Adgrg3 Adhesion G protein-coupled receptor G3, Mus musculus

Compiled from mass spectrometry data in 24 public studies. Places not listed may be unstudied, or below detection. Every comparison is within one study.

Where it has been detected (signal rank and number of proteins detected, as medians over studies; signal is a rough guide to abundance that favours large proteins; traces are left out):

- Hoxb8-derived neutrophils — #470 of 3900 (1 study)
- mast cells — #620 of 6600 (1 study)
- blood basophils — #650 of 3700 (1 study)
- Hoxb8 progenitor cells — #760 of 4800 (1 study)
- liver endothelial cells — #1000 of 4100 (1 study)
- femur — #1400 of 6200 (1 study)
- AML cells — #1300 of 5600 (1 study)
- pelvis — #1500 of 6100 (1 study)
- hematopoietic progenitor cells — #1800 of 6600 (1 study)
- forearm bone — #1700 of 6400 (1 study)
- monocytic MDSCs — #970 of 1900 (1 study)
- Hoxb8-FL cells — #1400 of 2600 (1 study)
- synovial fluid cells — #1700 of 3100 (1 study)
- bone marrow neutrophils — #2000 of 4000 (3 studies, 980 to 2200)
- calvaria — #2200 of 4600 (1 study)
- liver sinusoidal endothelial cells — #2900 of 6500 (1 study)
- bone marrow inflammatory monocytes — #3200 of 6700 (1 study)
- lung neutrophils — #2500 of 4000 (2 studies)
- liver-recruited macrophages — #2700 of 4600 (1 study)
- blood myeloid cells — #3200 of 6000 (1 study)
- blood progenitor cells — #3800 of 8300 (1 study)
- lineage-negative bone marrow cells — #2700 of 4000 (1 study)
- colon — #4100 of 8800 (1 study)

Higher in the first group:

- day 4 neutrophils vs day 0 progenitors, control cells [neutrophils differentiated from mouse Hoxb8 cells for 4 days vs mouse Hoxb8 cell-derived progenitors, before differentiation]: 2.2× (n=3)
- monocytic MDSC vs TAM [purified monocytic myeloid-derived suppressor cells differentiated ex vivo from bone marrow of C57BL/6 mice vs ex vivo differentiated bone marrow-derived myeloid cells of C57BL/6 mice cultured in B16F0-MCSF conditioned medium]: 21× (n=3)

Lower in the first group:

- GATA-2 -77 enhancer mutant vs wild type [FACS-sorted blood progenitor cells from mice]: 4.5× (n=3)
- Compound 27 Elovl1 inhibitor (5 days) vs vehicle [cytoplasmic fraction of bone marrow cells from INR leukemic mice co-cultured with bone marrow endothelial cells]: 2.3× (n=3)
- Compound 27 Elovl1 inhibitor (7 days) vs vehicle [membrane fraction of bone marrow cells from INR leukemic mice co-cultured with bone marrow endothelial cells]: 2.9× (n=3)
- tirapazamine-resistant subline (kept in 5 µM tirapazamine) vs parental line [mouse MH22a hepatoma cells]: 2.2× (n=3)
- 24 h 2D culture of primary hepatocytes vs whole liver [primary hepatocytes isolated from liver of adult male C57BL/6NTac mice and 2D-cultured vs liver of adult male C57BL/6NTac mice]: 14× (n=8)